## Protein content of mouse tibialis anterior muscle [1-232 of 1863]

Mouse tibialis anterior, a fast-twitch muscle at the front of the lower leg, was lysed whole and analysed by label-free mass spectrometry. The mice expressed a mutant methionyl-tRNA synthetase in muscle fibres, a tool for tagging newly synthesised proteins. Some legs had been denervated by cutting the sciatic nerve, and samples from the different conditions are combined here.

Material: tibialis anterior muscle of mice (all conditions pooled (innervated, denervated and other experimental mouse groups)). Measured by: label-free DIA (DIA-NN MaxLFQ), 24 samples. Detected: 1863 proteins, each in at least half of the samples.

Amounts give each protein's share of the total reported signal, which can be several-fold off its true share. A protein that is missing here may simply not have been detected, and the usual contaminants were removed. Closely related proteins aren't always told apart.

rank	gene	protein_id	protein	abundance (ppm)
1	Acta1	P68134	Actin, alpha skeletal muscle	87000
2	Myh4	Q5SX39	Myosin-4	54000
3	Myl1	P05977	Myosin light chain 1/3, skeletal muscle isoform	42000
4	Aldoa	P05064	Fructose-bisphosphate aldolase A	35000
5	Ckm	P07310	Creatine kinase M-type	30000
6	Gapdh	P16858	Glyceraldehyde-3-phosphate dehydrogenase	26000
7	Myh8	P13542	Myosin-8	22000
8	Tpm1	P58771	Tropomyosin alpha-1 chain	21000
9	Myh1	Q5SX40	Myosin-1	20000
10	Actn3	O88990	Alpha-actinin-3	19000
11	Pvalb	P32848	Parvalbumin alpha	19000
12	Hba	P01942	Hemoglobin subunit alpha	18000
13	Eno3	P21550	Beta-enolase	17000
14	Tpi1	P17751	Triosephosphate isomerase	17000
15	Pygm	Q9WUB3	Glycogen phosphorylase, muscle form	17000
16	Tnni2	P13412	Troponin I, fast skeletal muscle	17000
17	Atp5f1a	Q03265	ATP synthase F(1) complex subunit alpha, mitochondrial	14000
18	Atp2a1	Q8R429	Sarcoplasmic/endoplasmic reticulum calcium ATPase 1	12000
19	Mb	P04247	Myoglobin	12000
20	Ak1	Q9R0Y5	Adenylate kinase isoenzyme 1	11000
21	Tnnc2	P20801	Troponin C, skeletal muscle	10000
22	Ldha	P06151	L-lactate dehydrogenase A chain	9700
23	Pgam2	O70250	Phosphoglycerate mutase 2	8800
24	Got1	P05201	Aspartate aminotransferase, cytoplasmic	8500
25	Alb	P07724	Albumin	8000
26	Actn2	Q9JI91	Alpha-actinin-2	7500
27	Col1a2	Q01149	Collagen alpha-2(I) chain	7200
28	Ca3	P16015	Carbonic anhydrase 3	7200
29	Atp5f1b	P56480	ATP synthase F(1) complex catalytic subunit beta, mitochondrial	7100
30	Tpm2	P58774	Tropomyosin beta chain	6800
31	Park7	Q99LX0	Parkinson disease protein 7 homolog	6200
32	Pfkm	P47857	ATP-dependent 6-phosphofructokinase, muscle type	6200
33	Atp5pb	Q9CQQ7	ATP synthase peripheral stalk subunit b, mitochondrial	5400
34	Tnnt3	Q9QZ47	Troponin T, fast skeletal muscle	5400
35	Pkm	P52480	Pyruvate kinase PKM	5400
36	Ckmt2	Q6P8J7	Creatine kinase S-type, mitochondrial	5200
37	Hbb-b1	P02088	Hemoglobin subunit beta-1	4900
38	Atp5po	Q9DB20	ATP synthase peripheral stalk subunit OSCP, mitochondrial	4800
39	Eef1a2	P62631	Elongation factor 1-alpha 2	4700
40	Col1a1	P11087	Collagen alpha-1(I) chain	4600
41	Idh3a	Q9D6R2	Isocitrate dehydrogenase [NAD] subunit alpha, mitochondrial	4600
42	H4c1	P62806	Histone H4	4600
43	Pgm1	Q9D0F9	Phosphoglucomutase-1	4500
44	Des	P31001	Desmin	4400
45	Rps27a	P62983	Ubiquitin-ribosomal protein eS31 fusion protein	4200
46	Ttn	A2ASS6	Titin	4000
47	Hspa8	P63017	Heat shock cognate 71 kDa protein	4000
48	Pgk1	P09411	Phosphoglycerate kinase 1	3900
49	H3-5/H3c1/H3c2/…	P02301	Histone H3.3C	3900
50	Myom1	Q62234	Myomesin-1	3600
51	Nme2	Q01768	Nucleoside diphosphate kinase B	3600
52	Mybpc2	Q5XKE0	Myosin-binding protein C, fast-type	3500
53	Cs	Q9CZU6	Citrate synthase, mitochondrial	3400
54	Fabp3	P11404	Fatty acid-binding protein, heart	3300
55	Vdac1	Q60932	Non-selective voltage-gated ion channel VDAC1	3200
56	Casq1	O09165	Calsequestrin-1	3100
57	Got2	P05202	Aspartate aminotransferase, mitochondrial	3100
58	Atp5f1c	Q91VR2	ATP synthase F(1) complex subunit gamma, mitochondrial	2900
59	Slc25a4	P48962	ADP/ATP translocase 1	2900
60	H2ac20/Hist2h2aa1	Q64523	Histone H2A type 2-C	2800
61	Cycs	P62897	Cytochrome c, somatic	2800
62	Uqcrc1	Q9CZ13	Cytochrome b-c1 complex subunit 1, mitochondrial	2800
63	Cryab	P23927	Alpha-crystallin B chain	2800
64	Pebp1	P70296	Phosphatidylethanolamine-binding protein 1	2800
65	Myoz1	Q9JK37	Myozenin-1	2800
66	Cyc1	Q9D0M3	Cytochrome c1, heme protein, mitochondrial	2700
67	Etfb	Q9DCW4	Electron transfer flavoprotein subunit beta	2700
68	Aco2	Q99KI0	Aconitate hydratase, mitochondrial	2700
69	Srl	Q7TQ48	Sarcalumenin	2600
70	Hsp90ab1	P11499	Heat shock protein HSP 90-beta	2500
71	Myl3	P09542	Myosin light chain 3	2500
72	Arf1	P84078	ADP-ribosylation factor 1	2500
73	Purb	O35295	Transcriptional regulator protein Pur-beta	2400
74	Gpi	P06745	Glucose-6-phosphate isomerase	2400
75	Eno1	P17182	Alpha-enolase	2400
76	Mdh2	P08249	Malate dehydrogenase, mitochondrial	2200
77	Uqcrb	Q9D855	Cytochrome b-c1 complex subunit 7	2100
78	Pdlim5	Q8CI51	PDZ and LIM domain protein 5	2100
79	Cox6c	Q9CPQ1	Cytochrome c oxidase subunit 6C	2000
80	Sod1	P08228	Superoxide dismutase [Cu-Zn]	2000
81	Akr1b1	P45376	Aldo-keto reductase family 1 member B1	2000
82	Dcn	P28654	Decorin	1800
83	Ndrg2	Q9QYG0	Protein NDRG2	1700
84	Tubb4b	P68372	Tubulin beta-4B chain	1700
85	Smyd1	P97443	Histone-lysine N-methyltransferase Smyd1	1700
86	Mdh1	P14152	Malate dehydrogenase, cytoplasmic	1600
87	Eef1g	Q9D8N0	Elongation factor 1-gamma	1600
88	Cox4i1	P19783	Cytochrome c oxidase subunit 4 isoform 1, mitochondrial	1600
89	Sod2	P09671	Superoxide dismutase [Mn], mitochondrial	1500
90	Dld	O08749	Dihydrolipoyl dehydrogenase, mitochondrial	1400
91	Ndufab1	Q9CR21	Acyl carrier protein, mitochondrial	1400
92	Anxa6	P14824	Annexin A6	1400
93	Ldb3	Q9JKS4	LIM domain-binding protein 3	1400
94	Cox6b1	P56391	Cytochrome c oxidase subunit 6B1	1400
95	Uqcrq	Q9CQ69	Cytochrome b-c1 complex subunit 8	1400
96	H2bc14/H2bc9/H2bc18/…	P10854	Histone H2B type 1-M	1400
97	Fhl1	P97447	Four and a half LIM domains protein 1	1300
98	Tf	Q921I1	Serotransferrin	1300
99	Uqcrc2	Q9DB77	Cytochrome b-c1 complex subunit 2, mitochondrial	1300
100	Flnc	Q8VHX6	Filamin-C	1300
101	Eif5a	P63242	Eukaryotic translation initiation factor 5A-1	1300
102	Uqcrfs1	Q9CR68	Cytochrome b-c1 complex subunit Rieske, mitochondrial	1300
103	Atp5mf	P56135	ATP synthase F(0) complex subunit f, mitochondrial	1300
104	Pdha1	P35486	Pyruvate dehydrogenase E1 component subunit alpha, somatic form, mitochondrial	1300
105	Atp5pd	Q9DCX2	ATP synthase peripheral stalk subunit d, mitochondrial	1200
106	Ugp2	Q91ZJ5	UTP--glucose-1-phosphate uridylyltransferase	1200
107	Myot	Q9JIF9	Myotilin	1200
108	Acadl	P51174	Long-chain specific acyl-CoA dehydrogenase, mitochondrial	1200
109	Apobec2	Q9WV35	C->U-editing enzyme APOBEC-2	1200
110	Ywhag	P61982	14-3-3 protein gamma	1200
111	Glo1	Q9CPU0	Lactoylglutathione lyase	1100
112	Cox5a	P12787	Cytochrome c oxidase subunit 5A, mitochondrial	1100
113	Acat1	Q8QZT1	Acetyl-CoA acetyltransferase, mitochondrial	1100
114	Hspb6	Q5EBG6	Heat shock protein beta-6	1100
115	Ndufb2	Q9CPU2	NADH dehydrogenase [ubiquinone] 1 beta subcomplex subunit 2, mitochondrial	1100
116	Myh7	Q91Z83	Myosin-7	1100
117	Ndufb4	Q9CQC7	NADH dehydrogenase [ubiquinone] 1 beta subcomplex subunit 4	1000
118	Apoa1	Q00623	Apolipoprotein A-I	1000
119	Esd	Q9R0P3	S-formylglutathione hydrolase	1000
120	Ampd1	Q3V1D3	AMP deaminase 1	980
121	Cox7a1	P56392	Cytochrome c oxidase subunit 7A1, mitochondrial	960
122	Pdhb	Q9D051	Pyruvate dehydrogenase E1 component subunit beta, mitochondrial	950
123	Tuba4a	P68368	Tubulin alpha-4A chain	940
124	Tmod4	Q9JLH8	Tropomodulin-4	940
125	Ogdh	Q60597	2-oxoglutarate dehydrogenase complex component E1	930
126	Phpt1	Q9DAK9	14 kDa phosphohistidine phosphatase	890
127	Klhl41	A2AUC9	Kelch-like protein 41	880
128	Ryr1	E9PZQ0	Ryanodine receptor 1	880
129	Prdx3	P20108	Thioredoxin-dependent peroxide reductase, mitochondrial	860
130	Suclg1	Q9WUM5	Succinate--CoA ligase [ADP/GDP-forming] subunit alpha, mitochondrial	840
131	Adss1	P28650	Adenylosuccinate synthetase isozyme 1	830
132	Slc25a11	Q9CR62	Mitochondrial 2-oxoglutarate/malate carrier protein	820
133	Acaa2	Q8BWT1	3-ketoacyl-CoA thiolase, mitochondrial	810
134	Ndufa2	Q9CQ75	NADH dehydrogenase [ubiquinone] 1 alpha subcomplex subunit 2	810
135	Ndufs2	Q91WD5	NADH dehydrogenase [ubiquinone] iron-sulfur protein 2, mitochondrial	810
136	Gstm1	P10649	Glutathione S-transferase Mu 1	800
137	Ndufs3	Q9DCT2	NADH dehydrogenase [ubiquinone] iron-sulfur protein 3, mitochondrial	800
138	Gyg1	Q9R062	Glycogenin-1	800
139	Gpd1	P13707	Glycerol-3-phosphate dehydrogenase [NAD(+)], cytoplasmic	780
140	Actbl2	Q8BFZ3	Beta-actin-like protein 2	770
141	Ndufs1	Q91VD9	NADH-ubiquinone oxidoreductase 75 kDa subunit, mitochondrial	770
142	Ndufv2	Q9D6J6	NADH dehydrogenase [ubiquinone] flavoprotein 2, mitochondrial	760
143	Atp5mg	Q9CPQ8	ATP synthase F(0) complex subunit g, mitochondrial	750
144	Hspe1	Q64433	10 kDa heat shock protein, mitochondrial	740
145	Phb1	P67778	Prohibitin 1	740
146	Hspb1	P14602	Heat shock protein beta-1	720
147	Serpina1d	Q00897	Alpha-1-antitrypsin 1-4	720
148	Myh2	G3UW82	Myosin-2	720
149	Ywhae	P62259	14-3-3 protein epsilon	720
150	Idh2	P54071	Isocitrate dehydrogenase [NADP], mitochondrial	690
151	Slc25a3	Q8VEM8	Solute carrier family 25 member 3	690
152	Mbp	P04370	Myelin basic protein	690
153	Ndufa4	Q62425	Cytochrome c oxidase subunit NDUFA4	680
154	Cavin1	O54724	Caveolae-associated protein 1	680
155	Plec	Q9QXS1	Plectin	670
156	Actb/Actg1	P60710	Actin, cytoplasmic 1	660
157	Ndufc2	Q9CQ54	NADH dehydrogenase [ubiquinone] 1 subunit C2	650
158	Sdha	Q8K2B3	Succinate dehydrogenase [ubiquinone] flavoprotein subunit, mitochondrial	650
159	Psma1	Q9R1P4	Proteasome subunit alpha type-1	640
160	Hadhb	Q99JY0	Trifunctional enzyme subunit beta, mitochondrial	640
161	Fmod	P50608	Fibromodulin	640
162	Prdx5	P99029	Peroxiredoxin-5, mitochondrial	630
163	Nipsnap2	O55126	Protein NipSnap homolog 2	630
164	Pygb	Q8CI94	Glycogen phosphorylase, brain form	620
165	Dlst	Q9D2G2	Dihydrolipoyllysine-residue succinyltransferase component of 2-oxoglutarate dehydrogenase complex, mitochondrial	620
166	Sucla2	Q9Z2I9	Succinate--CoA ligase [ADP-forming] subunit beta, mitochondrial	610
167	Syne1	Q6ZWR6	Nesprin-1	610
168	Slc25a12	Q8BH59	Electrogenic aspartate/glutamate antiporter SLC25A12, mitochondrial	610
169	Ndufa6	Q9CQZ5	NADH dehydrogenase [ubiquinone] 1 alpha subcomplex subunit 6	600
170	Ppp2r1a	Q76MZ3	Serine/threonine-protein phosphatase 2A 65 kDa regulatory subunit A alpha isoform	600
171	Vcp	Q01853	Transitional endoplasmic reticulum ATPase	590
172	Vdac3	Q60931	Non-selective voltage-gated ion channel VDAC3	580
173	Mybph	P70402	Myosin-binding protein H	560
174	Capza2	P47754	F-actin-capping protein subunit alpha-2	560
175	Calm1/Calm2/Calm3	P0DP26	Calmodulin-1	550
176	Rpl10	Q6ZWV3	Large ribosomal subunit protein uL16	550
177	Dbi	P31786	Acyl-CoA-binding protein	550
178	Rps20	P60867	Small ribosomal subunit protein uS10	540
179	Cox6a2	P43023	Cytochrome c oxidase subunit 6A2, mitochondrial	540
180	Mif	P34884	Macrophage migration inhibitory factor	540
181	Gstp1	P19157	Glutathione S-transferase P 1	540
182	Rps9	Q6ZWN5	Small ribosomal subunit protein uS4	540
183	Sdhb	Q9CQA3	Succinate dehydrogenase [ubiquinone] iron-sulfur subunit, mitochondrial	540
184	H1-0	P10922	Histone H1.0	530
185	Ndufb9	Q9CQJ8	NADH dehydrogenase [ubiquinone] 1 beta subcomplex subunit 9	530
186	Chchd3	Q9CRB9	MICOS complex subunit Mic19	530
187	Ndufa10	Q99LC3	NADH dehydrogenase [ubiquinone] 1 alpha subcomplex subunit 10, mitochondrial	510
188	Acadm	P45952	Medium-chain specific acyl-CoA dehydrogenase, mitochondrial	510
189	Coq9	Q8K1Z0	Ubiquinone biosynthesis protein COQ9, mitochondrial	510
190	Fabp4	P04117	Fatty acid-binding protein, adipocyte	500
191	Prdx1	P35700	Peroxiredoxin-1	490
192	Idh3g	P70404	Isocitrate dehydrogenase [NAD] subunit gamma 1, mitochondrial	480
193	Mtco2	P00405	Cytochrome c oxidase subunit 2	470
194	Tubb5	P99024	Tubulin beta-5 chain	470
195	Eef2	P58252	Elongation factor 2	470
196	Eci1	P42125	Enoyl-CoA delta isomerase 1, mitochondrial	460
197	Hspb7	P35385	Heat shock protein beta-7	460
198	Pdlim7	Q3TJD7	PDZ and LIM domain protein 7	460
199	Hpx	Q91X72	Hemopexin	450
200	Acadvl	P50544	Very long-chain specific acyl-CoA dehydrogenase, mitochondrial	450
201	Elob	P62869	Elongin-B	450
202	Ndufa8	Q9DCJ5	NADH dehydrogenase [ubiquinone] 1 alpha subcomplex subunit 8	450
203	Etfdh	Q921G7	Electron transfer flavoprotein-ubiquinone oxidoreductase, mitochondrial	440
204	Echs1	Q8BH95	Enoyl-CoA hydratase, mitochondrial	440
205	Hadha	Q8BMS1	Trifunctional enzyme subunit alpha, mitochondrial	440
206	Vdac2	Q60930	Non-selective voltage-gated ion channel VDAC2	430
207	Cacna1s	Q02789	Voltage-dependent L-type calcium channel subunit alpha-1S	430
208	Tpm3	P21107	Tropomyosin alpha-3 chain	430
209	Immt	Q8CAQ8	MICOS complex subunit Mic60	430
210	Cisd1	Q91WS0	CDGSH iron-sulfur domain-containing protein 1	430
211	Vapb	Q9QY76	Vesicle-associated membrane protein-associated protein B	420
212	Topaz1	E5FYH1	Protein TOPAZ1	420
213	Dlat	Q8BMF4	Dihydrolipoyllysine-residue acetyltransferase component of pyruvate dehydrogenase complex, mitochondrial	420
214	Rtn4	Q99P72	Reticulon-4	420
215	Hint1	P70349	Adenosine 5'-monophosphoramidase HINT1	420
216	Lmna	P48678	Prelamin-A/C	410
217	Aldh6a1	Q9EQ20	Methylmalonate-semialdehyde/malonate-semialdehyde dehydrogenase [acylating], mitochondrial	400
218	Ldhb	P16125	L-lactate dehydrogenase B chain	400
219	Rps3	P62908	Small ribosomal subunit protein uS3	400
220	Etfa	Q99LC5	Electron transfer flavoprotein subunit alpha, mitochondrial	390
221	Eef1a1	P10126	Elongation factor 1-alpha 1	390
222	Ndufa9	Q9DC69	NADH dehydrogenase [ubiquinone] 1 alpha subcomplex subunit 9, mitochondrial	380
223	Hspa5	P20029	Endoplasmic reticulum chaperone BiP	380
224	Ndufb1	P0DN34	NADH dehydrogenase [ubiquinone] 1 beta subcomplex subunit 1	370
225	Myoz3	Q8R4E4	Myozenin-3	370
226	Mpz	P27573	Myelin protein P0	370
227	Cmbl	Q8R1G2	Carboxymethylenebutenolidase homolog	370
228	Cfl2	P45591	Cofilin-2	370
229	Lgals1	P16045	Galectin-1	360
230	Ndufa12	Q7TMF3	NADH dehydrogenase [ubiquinone] 1 alpha subcomplex subunit 12	360
231	Sptan1	P16546	Spectrin alpha chain, non-erythrocytic 1	360
232	Psmd11	Q8BG32	26S proteasome non-ATPase regulatory subunit 11	360

Skeletal actin and the fast myosins Myh4 and Myh1 rank near the top, along with glycolytic enzymes, parvalbumin and alpha-actinin-3, as expected for a fast muscle. Mitochondrial ATP synthase subunits, mitochondrial creatine kinase and myoglobin are also prominent, reflecting the oxidative type 2A and 2X fibres present in this muscle. Haemoglobin and albumin come from blood in the tissue. Innervated and denervated samples are opposite legs of the same mice, so the samples come from fewer animals than their number.